== BOLA1 (Protein BOLA1, chloroplastic), Arabidopsis thaliana ==

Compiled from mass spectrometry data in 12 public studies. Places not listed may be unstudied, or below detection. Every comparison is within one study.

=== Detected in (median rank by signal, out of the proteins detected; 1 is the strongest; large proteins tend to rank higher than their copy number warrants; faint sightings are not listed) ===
  whole plant  #2300 of 6300 (3 studies, 1800 to 4200)
  seedling  #3400 of 5600 (8 studies, middle half 2400 to 3800)

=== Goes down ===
  Arabidopsis thaliana plants; carbon starvation vs control with carbon, in atg5 knockout: 7.3× (n=4)
  Arabidopsis thaliana plants; nitrogen starvation vs control with nitrogen, in atg5 knockout: 2× (n=4)
  Arabidopsis thaliana plants; nitrogen starvation vs control with nitrogen, in atg7 knockout: 2.3× (n=4)
  Arabidopsis thaliana plants; nitrogen starvation vs control with nitrogen, in atg8 nine-gene mutant: 2.8× (n=4)

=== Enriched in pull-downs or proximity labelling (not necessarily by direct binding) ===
  streptavidin pull-downs of mitochondria from Arabidopsis thaliana root cell cultures; MTF BirA mitochondrial pull-down vs wild-type control pull-down: 5.1× (n=3)
  mRACE affinity purifications from Arabidopsis thaliana root cultures; mRACE pull-down of MTF-labelled mitochondria vs wild-type negative control, root cultures: 3.7× (n=3)